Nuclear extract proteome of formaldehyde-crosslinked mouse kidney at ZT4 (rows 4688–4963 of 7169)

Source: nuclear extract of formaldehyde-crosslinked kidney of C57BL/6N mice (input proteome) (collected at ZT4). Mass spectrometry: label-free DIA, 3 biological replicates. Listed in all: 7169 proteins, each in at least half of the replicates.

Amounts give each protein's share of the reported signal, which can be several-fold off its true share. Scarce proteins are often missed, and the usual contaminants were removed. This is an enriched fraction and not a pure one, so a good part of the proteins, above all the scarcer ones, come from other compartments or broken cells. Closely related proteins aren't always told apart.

Mpc1 (Mitochondrial pyruvate carrier 1): 10 ppm, annotated in: mitochondrion; Clcnkb (Chloride channel protein ClC-Kb): 10 ppm, annotated in: basolateral cell membrane; Tchh (Trichohyalin): 10 ppm; Fermt3 (Fermitin family homolog 3): 10 ppm, annotated in: cell projection and podosome; Tmem65 (Transmembrane protein 65): 10 ppm, annotated in: cell membrane and mitochondrion; Cdc40 (Pre-mRNA-processing factor 17): 10 ppm, annotated in: nucleus; Mpp2 (MAGUK p55 subfamily member 2): 10 ppm, annotated in: cell projection and dendrite; Hp (Haptoglobin): 10 ppm, annotated in: secreted; Znf598 (E3 ubiquitin-protein ligase ZNF598): 10 ppm, annotated in: cytoplasm and cytosol; Ptpn1 (Tyrosine-protein phosphatase non-receptor type 1): 10 ppm, annotated in: endoplasmic reticulum.
Arhgef10l (Rho guanine nucleotide exchange factor 10-like protein): 10 ppm, annotated in: cytoplasm; Gpm6a (Neuronal membrane glycoprotein M6-a): 10 ppm, annotated in: cell membrane and cell projection; Ggt5 (Glutathione hydrolase 5 proenzyme): 10 ppm, annotated in: membrane; Habp2 (Factor VII-activating protease): 10 ppm, annotated in: secreted; Kcnj1 (ATP-sensitive inward rectifier potassium channel 1): 10 ppm, annotated in: cell membrane; Rptor (Regulatory-associated protein of mTOR): 10 ppm, annotated in: cytoplasm and lysosome; Abhd3 (Phospholipase ABHD3): 10 ppm, annotated in: membrane; Tppp (Tubulin polymerization-promoting protein): 10 ppm, annotated in: Golgi and cytoplasm; Atpaf2 (ATP synthase mitochondrial F1 complex assembly factor 2): 10 ppm, annotated in: mitochondrion; Abhd4 ((Lyso)-N-acylphosphatidylethanolamine lipase): 10 ppm.
Adpgk (ADP-dependent glucokinase): 10 ppm, annotated in: secreted; Nln (Neurolysin, mitochondrial): 10 ppm, annotated in: mitochondrion and cytoplasm; Cep131 (Centrosomal protein of 131 kDa): 10 ppm, annotated in: cytoplasm and cytoskeleton; QNG1 (Queuosine 5'-phosphate N-glycosylase/hydrolase): 10 ppm; Nek9 (Serine/threonine-protein kinase Nek9): 10 ppm, annotated in: cytoplasm and nucleus; Actn3 (Alpha-actinin-3): 10 ppm; Taf5 (Transcription initiation factor TFIID subunit 5): 10 ppm, annotated in: nucleus; Faim (Fas apoptotic inhibitory molecule 1): 10 ppm, annotated in: cytoplasm; Apbb2 (Amyloid beta precursor protein binding family B member 2): 10 ppm, annotated in: endoplasmic reticulum and Golgi; Col4a5 (Isoform of Q63ZW6, Collagen, type IV, alpha 5): 10 ppm.
Yes1 (Tyrosine-protein kinase Yes): 10 ppm, annotated in: cell membrane and cytoplasm; Jund (Transcription factor JunD): 10 ppm, annotated in: nucleus; Slc4a2 (Anion exchange protein 2): 10 ppm, annotated in: apical cell membrane and basolateral cell membrane; Gys1 (Glycogen [starch] synthase, muscle): 10 ppm; Plcb3 (1-phosphatidylinositol 4,5-bisphosphate phosphodiesterase beta-3): 10 ppm, annotated in: cytoplasm and membrane; Rangrf (Ran guanine nucleotide release factor): 10 ppm, annotated in: nucleus and cytoplasm; Rab22a (Ras-related protein Rab-22A): 10 ppm, annotated in: endosome membrane and cell membrane; Zbed3 (Zinc finger BED domain-containing protein 3): 10 ppm, annotated in: cytoplasm and membrane; Bspry (B box and SPRY domain-containing protein): 10 ppm, annotated in: cytoplasm and membrane; Mul1 (Mitochondrial ubiquitin ligase activator of NFKB 1): 10 ppm, annotated in: mitochondrion and peroxisome.
Micos10 (MICOS complex subunit Mic10): 10 ppm, annotated in: mitochondrion; Spint1 (Kunitz-type protease inhibitor 1): 10 ppm, annotated in: secreted and cytoplasm; She (SH2 domain-containing adapter protein E): 10 ppm; Ahcyl1 (S-adenosylhomocysteine hydrolase-like protein 1): 10 ppm, annotated in: endoplasmic reticulum and cytoplasm; Tcf25 (Ribosome quality control complex subunit TCF25): 9.9 ppm, annotated in: nucleus and cytoplasm; Aoc3 (Amine oxidase [copper-containing] 3): 9.9 ppm, annotated in: cell membrane; Ddx50 (ATP-dependent RNA helicase DDX50): 9.9 ppm, annotated in: nucleus and nucleolus; Zgpat (Zinc finger CCCH-type with G patch domain-containing protein): 9.9 ppm, annotated in: nucleus; Crlf3 (Cytokine receptor-like factor 3): 9.9 ppm, annotated in: cytoplasm; Kat7 (Histone acetyltransferase KAT7): 9.9 ppm, annotated in: nucleus and chromosome.
Ccnk (Cyclin-K): 9.9 ppm, annotated in: nucleus; Zhx3 (Zinc fingers and homeoboxes protein 3): 9.9 ppm, annotated in: nucleus; Aars2 (Alanine--tRNA ligase, mitochondrial): 9.9 ppm, annotated in: mitochondrion; Slc27a4 (Long-chain fatty acid transport protein 4): 9.9 ppm, annotated in: endoplasmic reticulum; Clca3a1 (Calcium-activated chloride channel regulator 3A-1): 9.9 ppm, annotated in: cell membrane; Cxxc1 (CXXC-type zinc finger protein 1): 9.8 ppm, annotated in: nucleus; Ryr1 (Ryanodine receptor 1): 9.8 ppm, annotated in: sarcoplasmic reticulum membrane; Fam234a (Protein FAM234A): 9.8 ppm, annotated in: membrane; Fibp (Acidic fibroblast growth factor intracellular-binding protein): 9.8 ppm, annotated in: nucleus and endomembrane system; Armc10 (Armadillo repeat-containing protein 10): 9.8 ppm, annotated in: endoplasmic reticulum and mitochondrion.
Ube2o ((E3-independent) E2 ubiquitin-conjugating enzyme UBE2O): 9.8 ppm, annotated in: cytoplasm and nucleus; Cep170 (Centrosomal protein of 170 kDa): 9.8 ppm, annotated in: cytoplasm and cytoskeleton; Vmac (Vimentin-type intermediate filament-associated coiled-coil protein): 9.8 ppm, annotated in: cytoplasm; Dapk2 (Death-associated protein kinase 2): 9.8 ppm, annotated in: cytoplasm and cytoplasmic vesicle; Gtf2h1 (General transcription factor IIH subunit 1): 9.8 ppm, annotated in: nucleus; Tbc1d5 (TBC1 domain family member 5): 9.8 ppm, annotated in: endosome membrane and cytoplasmic vesicle; Lama2 (Laminin subunit alpha-2): 9.8 ppm, annotated in: secreted and extracellular space; Rfc4 (Replication factor C subunit 4): 9.8 ppm, annotated in: nucleus; Prkcz (Protein kinase C zeta type): 9.8 ppm, annotated in: cytoplasm and endosome; B9d2 (B9 domain-containing protein 2): 9.8 ppm, annotated in: cytoplasm and cytoskeleton.
Atxn3 (Ataxin-3): 9.8 ppm, annotated in: nucleus and lysosome; Epm2aip1 (EPM2A-interacting protein 1): 9.8 ppm, annotated in: endoplasmic reticulum; Hdac2 (Histone deacetylase 2): 9.8 ppm, annotated in: nucleus and cytoplasm; Raph1 (Ras association (RalGDS/AF-6) and pleckstrin homology domains 1): 9.8 ppm; Upk2 (Uroplakin-2): 9.8 ppm, annotated in: cell membrane; Pcmtd1 (Protein-L-isoaspartate O-methyltransferase domain-containing protein 1): 9.8 ppm, annotated in: cytoplasm and membrane; Mier1 (Mesoderm induction early response protein 1): 9.7 ppm, annotated in: nucleus; Acsl6 (Long-chain-fatty-acid--CoA ligase 6): 9.7 ppm, annotated in: mitochondrion and peroxisome; Wtap (Pre-mRNA-splicing regulator WTAP): 9.7 ppm, annotated in: nucleus and nucleoplasm; Tmem59 (Transmembrane protein 59): 9.7 ppm, annotated in: late endosome membrane and lysosome.
Znf24 (Zinc finger protein 24): 9.7 ppm, annotated in: nucleus; Ash2l (Set1/Ash2 histone methyltransferase complex subunit ASH2): 9.7 ppm, annotated in: nucleus; Qsox1 (Sulfhydryl oxidase 1): 9.7 ppm, annotated in: Golgi and secreted; Diaph2 (Protein diaphanous homolog 2): 9.7 ppm; Slx9 (Ribosome biogenesis protein SLX9 homolog): 9.7 ppm, annotated in: nucleus and nucleolus; Fyco1 (FYVE and coiled-coil domain-containing protein 1): 9.7 ppm, annotated in: cytoplasmic vesicle and autophagosome; Gusb (Beta-glucuronidase): 9.7 ppm, annotated in: lysosome and endoplasmic reticulum; Herc2 (E3 ubiquitin-protein ligase HERC2): 9.7 ppm, annotated in: cytoplasm and cytoskeleton; Rab31 (Ras-related protein Rab-31): 9.7 ppm, annotated in: early endosome and Golgi; Vps41 (Vacuolar protein sorting-associated protein 41 homolog): 9.7 ppm, annotated in: endosome membrane and late endosome membrane.
Zfyve16 (Zinc finger FYVE domain-containing protein 16): 9.7 ppm, annotated in: cytoplasm and early endosome membrane; Dido1 (Death-inducer obliterator 1): 9.7 ppm, annotated in: cytoplasm and nucleus; Errfi1 (ERBB receptor feedback inhibitor 1): 9.7 ppm, annotated in: cytoplasm and cell membrane; Oga (Protein O-GlcNAcase): 9.6 ppm, annotated in: cytoplasm and nucleus; Cog6 (Conserved oligomeric Golgi complex subunit 6): 9.6 ppm, annotated in: Golgi; Parp3 (Protein mono-ADP-ribosyltransferase PARP3): 9.6 ppm, annotated in: nucleus and chromosome; Slc30a6 (Zinc transporter 6): 9.6 ppm, annotated in: Golgi; Actr5 (Actin-related protein 5): 9.6 ppm, annotated in: nucleus; Pgm2 (Phosphopentomutase): 9.6 ppm, annotated in: cytoplasm and cytosol; Cant1 (Soluble calcium-activated nucleotidase 1): 9.6 ppm, annotated in: endoplasmic reticulum and Golgi.
Foxo1 (Forkhead box protein O1): 9.6 ppm, annotated in: cytoplasm and nucleus; Phc1 (Polyhomeotic-like protein 1): 9.6 ppm, annotated in: nucleus; Sik3 (Serine/threonine-protein kinase SIK3): 9.6 ppm, annotated in: cytoplasm; Akap10 (A-kinase anchor protein 10, mitochondrial): 9.6 ppm, annotated in: mitochondrion and membrane; Senp7 (Sentrin-specific protease 7): 9.6 ppm, annotated in: cytoplasm; Mtmr9 (Myotubularin-related protein 9): 9.6 ppm, annotated in: cytoplasm and cell projection; Ushbp1 (Harmonin-binding protein USHBP1): 9.6 ppm; Nr2f6 (Nuclear receptor subfamily 2 group F member 6): 9.6 ppm, annotated in: nucleus; Rab3il1 (Guanine nucleotide exchange factor for Rab-3A): 9.6 ppm; Rhbdf1 (Inactive rhomboid protein 1): 9.6 ppm, annotated in: endoplasmic reticulum and Golgi.
Ltbp4 (Latent-transforming growth factor beta-binding protein 4): 9.6 ppm, annotated in: secreted and extracellular space; Kdm3b (Lysine-specific demethylase 3B): 9.6 ppm, annotated in: nucleus; Znf143 (Zinc finger protein 143): 9.6 ppm, annotated in: nucleus; Mapk9 (Mitogen-activated protein kinase 9): 9.6 ppm, annotated in: cytoplasm and nucleus; Ltv1 (Protein LTV1 homolog): 9.6 ppm; Ccm2 (Cerebral cavernous malformations protein 2 homolog): 9.5 ppm, annotated in: cytoplasm; Ampd3 (AMP deaminase 3): 9.5 ppm; Gtpbp3 (5-taurinomethyluridine-[tRNA] synthase subunit GTPB3, mitochondrial): 9.5 ppm, annotated in: mitochondrion; Hspa13 (Heat shock 70 kDa protein 13): 9.5 ppm, annotated in: microsome and endoplasmic reticulum; Poglut3 (Protein O-glucosyltransferase 3): 9.5 ppm, annotated in: endoplasmic reticulum.
Cpsf3 (Cleavage and polyadenylation specificity factor subunit 3): 9.5 ppm, annotated in: nucleus; Cdipt (CDP-diacylglycerol--inositol 3-phosphatidyltransferase): 9.5 ppm, annotated in: endoplasmic reticulum and cell membrane; Acot7 (Cytosolic acyl coenzyme A thioester hydrolase): 9.5 ppm, annotated in: cytoplasm and cytosol; Kdf1 (Keratinocyte differentiation factor 1): 9.5 ppm, annotated in: cytoplasm and cell junction; Usp12 (Ubiquitin carboxyl-terminal hydrolase 12): 9.5 ppm, annotated in: nucleus and cytoplasm; Nsmce4a (Non-structural maintenance of chromosomes element 4): 9.5 ppm; Stat6 (Signal transducer and transcription activator 6): 9.5 ppm, annotated in: cytoplasm and nucleus; Wbp4 (WW domain-binding protein 4): 9.5 ppm, annotated in: nucleus; Uhrf2 (E3 ubiquitin-protein ligase UHRF2): 9.5 ppm, annotated in: nucleus and chromosome; Cyp2a5 (Cytochrome P450 2A5): 9.5 ppm, annotated in: endoplasmic reticulum and microsome membrane.
Tprg1l (Tumor protein p63-regulated gene 1-like protein): 9.5 ppm, annotated in: cytoplasmic vesicle and secretory vesicle; Ift140 (Intraflagellar transport protein 140 homolog): 9.5 ppm, annotated in: cytoplasm and cytoskeleton; Crtc1 (CREB-regulated transcription coactivator 1): 9.5 ppm, annotated in: cytoplasm and nucleus; Npc2 (NPC intracellular cholesterol transporter 2): 9.5 ppm, annotated in: secreted and endoplasmic reticulum; Rps19bp1 (Active regulator of SIRT1): 9.5 ppm, annotated in: nucleus and nucleolus; Lztfl1 (Leucine zipper transcription factor-like protein 1): 9.5 ppm, annotated in: cytoplasm; Dhrs13 (Dehydrogenase/reductase SDR family member 13): 9.5 ppm, annotated in: secreted; Ccny (Cyclin-Y): 9.5 ppm, annotated in: cell membrane; Ngrn (Neugrin): 9.5 ppm, annotated in: nucleus and secreted; Ece1 (Endothelin-converting enzyme 1): 9.5 ppm, annotated in: cell membrane.
Far1 (Fatty acyl-CoA reductase 1): 9.5 ppm, annotated in: peroxisome; Rbm28 (RNA-binding protein 28): 9.5 ppm, annotated in: nucleus and nucleolus; Shank2 (SH3 and multiple ankyrin repeat domains protein 2): 9.5 ppm, annotated in: apical cell membrane and cytoplasm; Znf691 (Zinc finger protein 691): 9.5 ppm, annotated in: nucleus; Jcad (Junctional cadherin 5-associated protein): 9.5 ppm, annotated in: cell junction and adherens junction; Aldoc (Fructose-bisphosphate aldolase C): 9.5 ppm; Smim12 (Small integral membrane protein 12): 9.4 ppm, annotated in: membrane; Myo5a (Unconventional myosin-Va): 9.4 ppm; Afg3l1 (Mitochondrial inner membrane m-AAA protease component AFG3L1): 9.4 ppm, annotated in: mitochondrion; Gtpbp4 (GTP-binding protein 4): 9.4 ppm, annotated in: nucleus and nucleolus.
Timm21 (Mitochondrial import inner membrane translocase subunit Tim21): 9.4 ppm, annotated in: mitochondrion; Mepce (7SK snRNA methylphosphate capping enzyme): 9.4 ppm, annotated in: nucleus; Trappc13 (Trafficking protein particle complex subunit 13): 9.4 ppm; Chpt1 (Cholinephosphotransferase 1): 9.4 ppm, annotated in: Golgi; Arhgef6 (Rho guanine nucleotide exchange factor 6): 9.4 ppm, annotated in: cell projection and lamellipodium; Lancl2 (LanC-like protein 2): 9.4 ppm, annotated in: nucleus and cytoplasm; Ahdc1 (Transcription factor Gibbin): 9.4 ppm, annotated in: nucleus and chromosome; Mettl27 (Isoform of Q8BGM4, Methyltransferase like 27): 9.4 ppm; Plcb1 (1-phosphatidylinositol 4,5-bisphosphate phosphodiesterase beta-1): 9.4 ppm, annotated in: nucleus and cytoplasm; Plscr2 (Phospholipid scramblase 2): 9.4 ppm, annotated in: membrane.
Slc25a20 (Mitochondrial carnitine/acylcarnitine carrier protein): 9.4 ppm, annotated in: mitochondrion; C2cd2 (C2 domain-containing protein 2): 9.4 ppm, annotated in: membrane; Slc35e1 (Solute carrier family 35 member E1): 9.4 ppm, annotated in: membrane; Wdr43 (WD repeat-containing protein 43): 9.4 ppm, annotated in: nucleus and nucleolus; Wapl (Wings apart-like protein homolog): 9.4 ppm, annotated in: nucleus and chromosome; Erbb3 (Receptor tyrosine-protein kinase erbB-3): 9.4 ppm, annotated in: membrane; Kcnj16 (Inward rectifier potassium channel 16): 9.4 ppm, annotated in: membrane and basolateral cell membrane; Cep43 (Centrosomal protein 43): 9.3 ppm, annotated in: cytoplasm and cytoskeleton; Steep1 (STING ER exit protein): 9.3 ppm, annotated in: cytoplasm and endoplasmic reticulum; Anapc7 (Anaphase-promoting complex subunit 7): 9.3 ppm, annotated in: cytoplasm and cytoskeleton.
Rmdn2 (Regulator of microtubule dynamics protein 2): 9.3 ppm, annotated in: membrane and cytoplasm; Nfrkb (Nuclear factor related to kappa-B-binding protein): 9.3 ppm, annotated in: nucleus; Dcaf11 (DDB1- and CUL4-associated factor 11): 9.3 ppm; Setd3 (Actin-histidine N-methyltransferase): 9.3 ppm, annotated in: cytoplasm and nucleus; Spen (Msx2-interacting protein): 9.3 ppm, annotated in: nucleus; Stxbp4 (Syntaxin-binding protein 4): 9.3 ppm, annotated in: cytoplasm; Braf (Serine/threonine-protein kinase B-raf): 9.3 ppm, annotated in: nucleus and cytoplasm; Pacs1 (Phosphofurin acidic cluster sorting protein 1): 9.3 ppm, annotated in: Golgi; Smim24 (Small integral membrane protein 24): 9.3 ppm, annotated in: membrane; Hs2st1 (Heparan sulfate 2-O-sulfotransferase 1): 9.3 ppm, annotated in: Golgi.
Acyp2 (Acylphosphatase-2): 9.3 ppm; Med29 (Mediator of RNA polymerase II transcription subunit 29): 9.3 ppm, annotated in: nucleus; Cyp21 (Steroid 21-hydroxylase): 9.3 ppm, annotated in: endoplasmic reticulum and microsome membrane; Q80WR5 (UPF0688 protein C1orf174 homolog): 9.3 ppm, annotated in: nucleus; Fbxo6 (F-box only protein 6): 9.3 ppm, annotated in: cytoplasm; Apon (Apolipoprotein N): 9.3 ppm; Mthfd2l (Bifunctional methylenetetrahydrofolate dehydrogenase/cyclohydrolase 2, mitochondrial): 9.2 ppm, annotated in: mitochondrion; Stim2 (Stromal interaction molecule 2): 9.2 ppm, annotated in: endoplasmic reticulum; Ntmt1 (N-terminal Xaa-Pro-Lys N-methyltransferase 1): 9.2 ppm, annotated in: nucleus; Scnm1 (Sodium channel modifier 1): 9.2 ppm, annotated in: nucleus and nucleoplasm.
Cnot10 (CCR4-NOT transcription complex subunit 10): 9.2 ppm, annotated in: cytoplasm and nucleus; Ralgapa1 (Ral GTPase-activating protein subunit alpha-1): 9.2 ppm, annotated in: cytoplasm and nucleus; Thoc5 (THO complex subunit 5 homolog): 9.2 ppm, annotated in: nucleus and cytoplasm; Galnt3 (Polypeptide N-acetylgalactosaminyltransferase 3): 9.2 ppm, annotated in: Golgi; Fyb1 (FYN-binding protein 1): 9.2 ppm, annotated in: cytoplasm and nucleus; Ptprj (Receptor-type tyrosine-protein phosphatase eta): 9.2 ppm, annotated in: cell membrane and cell projection; Tbc1d8b (TBC1 domain family member 8B): 9.2 ppm, annotated in: cytoplasm and cytosol; Vcam1 (Vascular cell adhesion protein 1): 9.2 ppm, annotated in: cell membrane and secreted; Enoph1 (Enolase-phosphatase E1): 9.2 ppm, annotated in: cytoplasm and nucleus; Snx17 (Sorting nexin-17): 9.2 ppm, annotated in: cytoplasm and early endosome.
Ncam1 (Neural cell adhesion molecule 1): 9.2 ppm, annotated in: cell membrane; Olfml3 (Olfactomedin-like protein 3): 9.2 ppm, annotated in: secreted; Trappc10 (Trafficking protein particle complex subunit 10): 9.2 ppm, annotated in: Golgi; Adgrl4 (Adhesion G protein-coupled receptor L4): 9.2 ppm, annotated in: cell membrane; Pik3r4 (Phosphoinositide 3-kinase regulatory subunit 4): 9.1 ppm, annotated in: late endosome and cytoplasmic vesicle; Med1 (Mediator of RNA polymerase II transcription subunit 1): 9.1 ppm, annotated in: nucleus; Emb (Embigin): 9.1 ppm, annotated in: cell membrane and synapse; Mgmt (Methylated-DNA--protein-cysteine methyltransferase): 9.1 ppm, annotated in: nucleus; Herpud2 (Homocysteine-responsive endoplasmic reticulum-resident ubiquitin-like domain member 2 protein): 9.1 ppm, annotated in: membrane; Uri1 (Unconventional prefoldin RPB5 interactor): 9.1 ppm, annotated in: nucleus and cytoplasm.
Reep3 (Receptor expression-enhancing protein 3): 9.1 ppm, annotated in: endoplasmic reticulum; Kap (Kidney androgen-regulated protein): 9.1 ppm, annotated in: secreted; Atp1b2 (Sodium/potassium-transporting ATPase subunit beta-2): 9.1 ppm, annotated in: cell membrane; Rbm6 (RNA binding motif protein 6): 9.1 ppm; Cog8 (Conserved oligomeric Golgi complex subunit 8): 9.1 ppm, annotated in: Golgi; Gvin1 (Interferon-induced very large GTPase 1): 9.1 ppm, annotated in: cytoplasm and cytosol; Gpld1 (Phosphatidylinositol-glycan-specific phospholipase D): 9.1 ppm, annotated in: secreted; Lzic (Protein LZIC): 9.1 ppm; Tubb4a (Tubulin beta-4A chain): 9.1 ppm, annotated in: cytoplasm and cytoskeleton; Ctps2 (CTP synthase 2): 9.1 ppm.
Nos1ap (Carboxyl-terminal PDZ ligand of neuronal nitric oxide synthase protein): 9.1 ppm, annotated in: cell projection and filopodium; Shfl (Shiftless antiviral inhibitor of ribosomal frameshifting protein homolog): 9.1 ppm, annotated in: cytoplasm and nucleus; Acbd6 (Acyl-CoA-binding domain-containing protein 6): 9.1 ppm, annotated in: cytoplasm and nucleus; Loxl1 (Lysyl oxidase homolog 1): 9.1 ppm, annotated in: secreted and extracellular space; Uba5 (Ubiquitin-like modifier-activating enzyme 5): 9.1 ppm, annotated in: cytoplasm and nucleus; Ss18 (Protein SSXT): 9.1 ppm, annotated in: nucleus; Nbeal2 (Neurobeachin-like protein 2): 9.1 ppm, annotated in: endoplasmic reticulum; Virma (Protein virilizer homolog): 9.1 ppm, annotated in: nucleus and nucleoplasm; Gsdmc2 (Gasdermin-C2): 9 ppm, annotated in: cytoplasm and cytosol; Med28 (Mediator of RNA polymerase II transcription subunit 28): 9 ppm, annotated in: nucleus and cytoplasm.
Pigk (GPI-anchor transamidase): 9 ppm, annotated in: endoplasmic reticulum; Ehbp1l1 (EH domain-binding protein 1-like protein 1): 9 ppm, annotated in: endosome and recycling endosome; Fcgr2 (Low affinity immunoglobulin gamma Fc region receptor II): 9 ppm, annotated in: cell membrane and cytoplasm; Srcin1 (SRC kinase signaling inhibitor 1): 9 ppm, annotated in: cytoplasm and cytoskeleton; Eef1akmt2 (EEF1A lysine methyltransferase 2): 9 ppm, annotated in: cytoplasm and nucleus; Yif1b (Protein YIF1B): 9 ppm, annotated in: endoplasmic reticulum and Golgi; Eno3 (Beta-enolase): 9 ppm, annotated in: cytoplasm; 2410004B18Rik (Isoform of Q9CWU4, RIKEN cDNA 2410004B18 gene): 9 ppm; Crtc3 (CREB-regulated transcription coactivator 3): 9 ppm, annotated in: nucleus and cytoplasm; Cwc27 (Spliceosome-associated protein CWC27 homolog): 9 ppm, annotated in: nucleus.
Cdc73 (Parafibromin): 9 ppm, annotated in: nucleus; Gtf3c2 (General transcription factor 3C polypeptide 2): 9 ppm, annotated in: nucleus; Calcoco1 (Calcium-binding and coiled-coil domain-containing protein 1): 9 ppm, annotated in: cytoplasm and nucleus; Gabpb2 (GA-binding protein subunit beta-2): 9 ppm, annotated in: nucleus; Slc44a2 (Choline transporter-like protein 2): 9 ppm, annotated in: cell membrane and mitochondrion; Mars2 (Methionine--tRNA ligase, mitochondrial): 9 ppm, annotated in: mitochondrion; Ate1 (Arginyl-tRNA--protein transferase 1): 9 ppm, annotated in: nucleus and cytoplasm; Adipoq (Adiponectin): 9 ppm, annotated in: secreted; F9 (Coagulation factor IX): 9 ppm, annotated in: secreted; Tfcp2 (Alpha-globin transcription factor CP2): 9 ppm, annotated in: nucleus.
Ranbp9 (Ran-binding protein 9): 8.9 ppm, annotated in: cytoplasm and cell membrane; Gp1bb (Platelet glycoprotein Ib beta chain): 8.9 ppm, annotated in: membrane; Nosip (Nitric oxide synthase-interacting protein): 8.9 ppm, annotated in: cytoplasm and nucleus; Osbpl1a (Oxysterol-binding protein-related protein 1): 8.9 ppm, annotated in: late endosome; Sh3bp1 (SH3 domain-binding protein 1): 8.9 ppm, annotated in: cell projection and cell junction; Dhrsx (Polyprenol dehydrogenase): 8.9 ppm, annotated in: lipid droplet and secreted; Ifit1 (Antiviral innate immune response effector IFIT1): 8.9 ppm, annotated in: cytoplasm; Arhgap45 (Rho GTPase-activating protein 45): 8.9 ppm, annotated in: cytoplasm and cell projection; Dnmt1 (DNA (cytosine-5)-methyltransferase 1): 8.9 ppm, annotated in: nucleus and cytoplasm; Uimc1 (BRCA1-A complex subunit RAP80): 8.9 ppm, annotated in: nucleus.
Irag1 (Inositol 1,4,5-triphosphate receptor associated 1): 8.9 ppm, annotated in: membrane and cytoplasm; Cinp (Cyclin-dependent kinase 2-interacting protein): 8.9 ppm, annotated in: nucleus; Dxo (Decapping and exoribonuclease protein): 8.9 ppm, annotated in: nucleus; Exosc10 (Exosome complex component 10): 8.8 ppm, annotated in: cytoplasm and nucleus; Tmem72 (Transmembrane protein 72): 8.8 ppm, annotated in: membrane; Map3k3 (Mitogen-activated protein kinase kinase kinase 3): 8.8 ppm; Snca (Alpha-synuclein): 8.8 ppm, annotated in: cytoplasm and membrane; Bcap29 (B-cell receptor-associated protein 29): 8.8 ppm, annotated in: endoplasmic reticulum; Znf219 (Zinc finger protein 219): 8.8 ppm, annotated in: nucleus; Itch (E3 ubiquitin-protein ligase Itchy): 8.8 ppm, annotated in: cell membrane and cytoplasm.
Rassf6 (Ras association domain-containing protein 6): 8.8 ppm; Cwh43 (PGAP2-interacting protein): 8.8 ppm, annotated in: membrane; Ankrd17 (Ankyrin repeat domain-containing protein 17): 8.8 ppm, annotated in: cytoplasm and nucleus; Rere (Arginine-glutamic acid dipeptide repeats protein): 8.8 ppm, annotated in: nucleus and pml body; Mtmr3 (Phosphatidylinositol-3,5-bisphosphate 3-phosphatase MTMR3): 8.8 ppm, annotated in: cytoplasm and cytosol; Micall1 (MICAL-like protein 1): 8.8 ppm, annotated in: recycling endosome membrane and late endosome membrane.